== Homo sapiens Q53X12 (V-type proton ATPase subunit a) ==

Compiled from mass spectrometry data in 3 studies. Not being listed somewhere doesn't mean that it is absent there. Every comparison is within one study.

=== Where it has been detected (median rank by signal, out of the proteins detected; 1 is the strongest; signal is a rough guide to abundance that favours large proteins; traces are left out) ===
- blood platelets: no. 1400 of 4100 (1 study)
- gingival fibroblasts (Homo sapiens with Human alphaherpesvirus 1): no. 1900 of 5200 (1 study)
- T24 cells: no. 3500 of 5700 (1 study)